## caiF Transcriptional activatory protein CaiF in Escherichia coli

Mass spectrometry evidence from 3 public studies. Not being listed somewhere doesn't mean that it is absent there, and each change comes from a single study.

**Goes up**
- glucose plus casamino acids vs glucose only, strain LY177 — Escherichia coli cells grown in M9 minimal medium — 1.8-fold (n=3)
- tolC ybjP double deletion vs wild type, exponential phase — Escherichia coli BW25113 cells grown in Mueller Hinton broth, exponential phase — quantified only in ΔtolC ΔybjP exponential (n=3)

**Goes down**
- nitroxoline-resistant mutant M10 vs wild type — Escherichia coli ATCC 25922 grown to early stationary phase in Mueller-Hinton broth — 1.9-fold (n=4)